## Phosphorylation changes in mouse left ventricle after two weeks of enalapril plus metoprolol in sham-operated mice [1-131 of 262]

Sham-operated mice with healthy hearts were given enalapril and metoprolol, or saline, by osmotic pump for two weeks. Phosphopeptides were then enriched from the left ventricle and compared. Metoprolol blocks β1-adrenergic receptors, which normally activate protein kinase A in cardiomyocytes. Enalapril inhibits angiotensin-converting enzyme and lowers angiotensin II.

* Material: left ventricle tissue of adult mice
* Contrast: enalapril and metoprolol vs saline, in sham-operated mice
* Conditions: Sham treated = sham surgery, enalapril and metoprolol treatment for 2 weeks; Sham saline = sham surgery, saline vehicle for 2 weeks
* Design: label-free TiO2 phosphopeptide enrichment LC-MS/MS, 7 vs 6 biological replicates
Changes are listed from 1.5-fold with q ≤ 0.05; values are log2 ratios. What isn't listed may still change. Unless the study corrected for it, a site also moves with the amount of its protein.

Of 5940 phosphorylation sites tested, 90 were higher and 172 lower in “Sham treated” than in “Sham saline”.

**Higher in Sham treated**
gene name,site,protein id,name,log2 ratio,replicates agreeing
Bckdk,T32,O55028,Branched-chain alpha-ketoacid dehydrogenase kinase,+4.3,7/7
Agfg1,T177,Q8K2K6,Arf-GAP domain and FG repeat-containing protein 1,+2.4,7/7
Slain2,S48,Q8CI08,SLAIN motif-containing protein 2,+2.3,7/7
Alkbh3,S28,Q8K1E6,Alpha-ketoglutarate-dependent dioxygenase alkB homolog 3,+2.2,7/7
Gys1,S645,Q9Z1E4,"Glycogen [starch] synthase, muscle",+2.2,7/7
Cep170,S358,Q6A065,Centrosomal protein of 170 kDa,+2.1,6/6
Chrm2,S232,Q9ERZ4,Muscarinic acetylcholine receptor M2,+2.1,7/7
Tppp,S159,Q7TQD2,Tubulin polymerization-promoting protein,+1.9,6/6
Hbs1l,T229,Q69ZS7,HBS1-like protein,+1.9,6/6
Dennd5a,T1079,Q6PAL8,DENN domain-containing protein 5A,+1.9,7/7
Wtip,S29,Q7TQJ8,Wilms tumor protein 1-interacting protein,+1.9,7/7
Ppp1r14a,S26,Q91VC7,Protein phosphatase 1 regulatory subunit 14A,+1.8,7/7
Synpo,S523,Q8CC35,Synaptopodin,+1.8,7/7
Rab11fip5,S480,Q8R361,Rab11 family-interacting protein 5,+1.8,7/7
Ppp1r3a,S40,Q99MR9,Protein phosphatase 1 regulatory subunit 3A,+1.8,7/7
Naca,S1282,P70670,"Nascent polypeptide-associated complex subunit alpha, muscle-specific form",+1.8,7/7
Csdc2,S48,Q91YQ3,Cold shock domain-containing protein C2,+1.8,7/7
Perm1,S289,Q149B8,PGC-1 and ERR-induced regulator in muscle protein 1,+1.7,7/7
Naa38,S29,Q9D2U5,"N-alpha-acetyltransferase 38, NatC auxiliary subunit",+1.7,7/7
Gfpt2,S244,Q9Z2Z9,Glutamine--fructose-6-phosphate aminotransferase [isomerizing] 2,+1.7,3/3
Nucks1,S61,Q80XU3,Nuclear ubiquitous casein and cyclin-dependent kinase substrate 1,+1.7,7/7
Nfib,S295,P97863,Nuclear factor 1 B-type,+1.7,6/6
Phldb1,S387,Q6PDH0,Pleckstrin homology-like domain family B member 1,+1.7,5/5
Dync1li1,S405,Q8R1Q8,Cytoplasmic dynein 1 light intermediate chain 1,+1.7,7/7
Dync1li1,S421,Q8R1Q8,Cytoplasmic dynein 1 light intermediate chain 1,+1.7,5/5
Nucks1,S58,Q80XU3,Nuclear ubiquitous casein and cyclin-dependent kinase substrate 1,+1.5,7/7
Alpk3,S1165,Q924C5,Alpha-protein kinase 3,+1.5,7/7
Dennd5a,S1085,Q6PAL8,DENN domain-containing protein 5A,+1.5,7/7
Bag3,S270,Q9JLV1,BAG family molecular chaperone regulator 3,+1.4,7/7
Fgd5,S455,Q80UZ0,"FYVE, RhoGEF and PH domain-containing protein 5",+1.4,6/6
Parva,S19,Q9EPC1,Alpha-parvin,+1.4,7/7
Eef2k,S473,O08796,Eukaryotic elongation factor 2 kinase,+1.4,7/7
Tfeb,S113,Q9R210,Transcription factor EB,+1.4,7/7
Synpo,S512,Q8CC35,Synaptopodin,+1.4,6/6
Enah,T721,Q03173,Protein enabled homolog,+1.4,7/7
Snta1,S195,Q61234,Alpha-1-syntrophin,+1.3,7/7
Cxadr,S332,P97792,Coxsackievirus and adenovirus receptor homolog,+1.3,7/7
Sh3pxd2a,S405,O89032,SH3 and PX domain-containing protein 2A,+1.3,7/7
Perm1,S176,Q149B8,PGC-1 and ERR-induced regulator in muscle protein 1,+1.3,7/7
Hdac4/Hdac5,S265,Q6NZM9,Histone deacetylase 4,+1.3,6/6
Zdhhc5,S425,Q8VDZ4,Palmitoyltransferase ZDHHC5,+1.3,7/7
Phldb1,S420,Q6PDH0,Pleckstrin homology-like domain family B member 1,+1.3,7/7
Wipf3,S161,P0C7L0,WAS/WASL-interacting protein family member 3,+1.2,7/7
Wnk2,S1661,Q3UH66,Serine/threonine-protein kinase WNK2,+1.2,7/7
Snta1,S178,Q61234,Alpha-1-syntrophin,+1.2,7/7
Braf,S402,P28028,Serine/threonine-protein kinase B-raf,+1.2,7/7
Taok1,S421,Q5F2E8,Serine/threonine-protein kinase TAO1,+1.2,7/7
Ranbp10,S365,Q6VN19,Ran-binding protein 10,+1.2,6/6
Sap130,S683,Q8BIH0,Histone deacetylase complex subunit SAP130,+1.2,4/4
Usp6nl,S394,Q80XC3,USP6 N-terminal-like protein,+1.2,7/7
Cobll1,S374,Q3UMF0,Cordon-bleu protein-like 1,+1.2,7/7
Tsc22d4,S123,Q9EQN3,TSC22 domain family protein 4,+1.2,7/7
Alpk3,S1638,Q924C5,Alpha-protein kinase 3,+1.2,7/7
Tns2,S825,Q8CGB6,Tensin-2,+1.2,6/6
Zdhhc5,S684,Q8VDZ4,Palmitoyltransferase ZDHHC5,+1.2,7/7
Crtc3,S62,Q91X84,CREB-regulated transcription coactivator 3,+1.2,6/6
Agfg1,S181,Q8K2K6,Arf-GAP domain and FG repeat-containing protein 1,+1.2,7/7
Shank3,T912,Q4ACU6,SH3 and multiple ankyrin repeat domains protein 3,+1.2,7/7
Tsc22d4,T223,Q9EQN3,TSC22 domain family protein 4,+1.1,7/7
Eif2b4,S21,Q61749,Translation initiation factor eIF2B subunit delta,+1.1,6/6
Clasp1,S594,Q80TV8,CLIP-associating protein 1,+1.1,6/6
Tom1,S472,O88746,Target of Myb1 membrane trafficking protein,+1.0,7/7
Bola1,S81,Q9D8S9,BolA-like protein 1,+1.0,7/7
Synpo,T547,Q8CC35,Synaptopodin,+1.0,7/7
Speg,S2777,Q62407,Striated muscle-specific serine/threonine-protein kinase,+1.0,7/7

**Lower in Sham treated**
symbol,site,protein id,protein,log2 ratio,replicates agreeing
Lmna,S404,P48678,Prelamin-A/C,-4.1,3/3
Ndrg1,S332,Q62433,Protein NDRG1,-3.3,2/2
Clip1/Clip2,S347,Q922J3,CAP-Gly domain-containing linker protein 1,-3.0,6/6
Cul4a,S10,Q3TCH7,Cullin-4A,-2.9,2/2
Gpsm1,S567,Q6IR34,G-protein-signaling modulator 1,-2.7,7/7
Fhod3,S367,Q76LL6,FH1/FH2 domain-containing protein 3,-2.7,6/6
Adss1,S7,P28650,Adenylosuccinate synthetase isozyme 1,-2.6,4/4
Rps6kb2,S416,Q9Z1M4,Ribosomal protein S6 kinase beta-2,-2.5,4/4
Spag7,S219,Q7TNE3,Sperm-associated antigen 7,-2.5,3/3
Mapt,S506,P10637,Microtubule-associated protein tau,-2.4,3/3
Zc3h14,S309,Q8BJ05,Zinc finger CCCH domain-containing protein 14,-2.3,3/3
Xirp1,S119,O70373,Xin actin-binding repeat-containing protein 1,-2.3,3/3
Clip1/Clip2,T349,Q922J3,CAP-Gly domain-containing linker protein 1,-2.3,4/4
Xirp1,S688,O70373,Xin actin-binding repeat-containing protein 1,-2.3,5/5
Smpx,S36,Q9DC77,Small muscular protein,-2.3,7/7
Ostm1,S326,Q8BGT0,Osteopetrosis-associated transmembrane protein 1,-2.3,5/5
Ldb3,S220,Q9JKS4,LIM domain-binding protein 3,-2.2,3/3
Fhod3,S345,Q76LL6,FH1/FH2 domain-containing protein 3,-2.1,3/3
Lipe,S651,P54310,Hormone-sensitive lipase,-2.1,3/3
Ube2o,S510,Q6ZPJ3,(E3-independent) E2 ubiquitin-conjugating enzyme UBE2O,-2.1,6/6
Dst,S3065,Q91ZU6,Dystonin,-2.1,3/3
Mlf1,S34,Q9QWV4,Myeloid leukemia factor 1,-2.1,7/7
Kdm3b,S799,Q6ZPY7,Lysine-specific demethylase 3B,-2.0,2/2
Limch1,S471,Q3UH68,LIM and calponin homology domains-containing protein 1,-2.0,6/6
Trim28,S473,Q62318,Transcription intermediary factor 1-beta,-2.0,7/7
Vps13c,S736,Q8BX70,Intermembrane lipid transfer protein VPS13C,-2.0,6/6
Gpat3,S68,Q8C0N2,Glycerol-3-phosphate acyltransferase 3,-2.0,3/3
Pln,S16,P61014,Phospholamban,-2.0,7/7
Sync,S314,Q9EPM5,Syncoilin,-2.0,7/7
Ttn,S34756,A2ASS6,Titin,-1.9,2/2
Tom1,S405,O88746,Target of Myb1 membrane trafficking protein,-1.9,6/6
Sin3a,S431,Q60520,Paired amphipathic helix protein Sin3a,-1.9,3/3
Gabpa,S303,Q00422,GA-binding protein alpha chain,-1.9,3/3
Frmd5,S396,Q6P5H6,FERM domain-containing protein 5,-1.9,2/2
Nexn,S523,Q7TPW1,Nexilin,-1.9,6/6
Naca,S524,P70670,"Nascent polypeptide-associated complex subunit alpha, muscle-specific form",-1.9,3/3
Xirp1,S533,O70373,Xin actin-binding repeat-containing protein 1,-1.8,7/7
Smtn,S798,Q921U8,Smoothelin,-1.8,7/7
Obscn,S4960,A2AAJ9,Obscurin,-1.8,2/2
Psmd11,S14,Q8BG32,26S proteasome non-ATPase regulatory subunit 11,-1.8,4/4
Cryab,S59,P23927,Alpha-crystallin B chain,-1.8,7/7
Mylk4,S100,Q5SUV5,Myosin light chain kinase family member 4,-1.8,2/2
Serbp1,S243,Q9CY58,SERPINE1 mRNA-binding protein 1,-1.8,5/5
Smtn,S673,Q921U8,Smoothelin,-1.7,2/2
Kank2,S358,Q8BX02,KN motif and ankyrin repeat domain-containing protein 2,-1.7,2/2
Cog3,S655,Q8CI04,Conserved oligomeric Golgi complex subunit 3,-1.7,4/4
Prrc2a,S454,Q7TSC1,Protein PRRC2A,-1.7,6/6
Mindy1,S103,Q76LS9,Ubiquitin carboxyl-terminal hydrolase MINDY-1,-1.7,5/5
Pln,T17,P61014,Phospholamban,-1.7,7/7
Stmn1,S63,P54227,Stathmin,-1.7,5/5
Nsfl1c,S176,Q9CZ44,NSFL1 cofactor p47,-1.7,7/7
Micall1,S305,Q8BGT6,MICAL-like protein 1,-1.7,4/4
Mtus2,S1286,Q3UHD3,Microtubule-associated tumor suppressor candidate 2 homolog,-1.7,4/4
Plin5,S155,Q8BVZ1,Perilipin-5,-1.7,7/7
Zc3h11a,S740,Q6NZF1,Zinc finger CCCH domain-containing protein 11A,-1.6,6/6
Ppip5k2,S1066,Q6ZQB6,Inositol hexakisphosphate and diphosphoinositol-pentakisphosphate kinase 2,-1.6,5/5
Matr3,S188,Q8K310,Matrin-3,-1.6,7/7
Bsdc1,S384,Q80Y55,BSD domain-containing protein 1,-1.6,5/5
Tom1,S462,O88746,Target of Myb1 membrane trafficking protein,-1.6,7/7
Ank2,S3786,Q8C8R3,Ankyrin-2,-1.6,7/7
Slc25a46,S35,Q9CQS4,Mitochondrial outer membrane protein SLC25A46,-1.6,6/7
Iftap,S235,Q9CQI4,Intraflagellar transport-associated protein,-1.6,2/2
Cavin1,S169,O54724,Caveolae-associated protein 1,-1.6,7/7
Zc3h11a,S289,Q6NZF1,Zinc finger CCCH domain-containing protein 11A,-1.6,4/4
Speg,S2020,Q62407,Striated muscle-specific serine/threonine-protein kinase,-1.6,7/7
Ppp3cb,S479,P48453,Serine/threonine-protein phosphatase 2B catalytic subunit beta isoform,-1.6,3/3

Protein kinase A sites are lower with treatment, including phospholamban S16 and hormone-sensitive lipase S651, which fits reduced β-adrenergic drive. Several sarcomere and Z-disc proteins such as Xirp1, Ldb3 and Fhod3 also lose phosphorylation. Site intensities are not corrected for the amount of each parent protein.